Sus scrofa SLC25A30 (Conserved oligomeric Golgi complex subunit 3)

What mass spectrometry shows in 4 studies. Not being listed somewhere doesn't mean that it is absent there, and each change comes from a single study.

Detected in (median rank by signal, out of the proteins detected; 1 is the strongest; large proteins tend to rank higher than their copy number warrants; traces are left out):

  anterior pituitary cells [no. 2000 of 6400 (1 study)]
  pancreas [no. 2300 of 6900 (1 study)]
  pancreatic ductal organoids [no. 3100 of 8300 (1 study)]
  right ventricle [no. 3500 of 5000 (1 study)]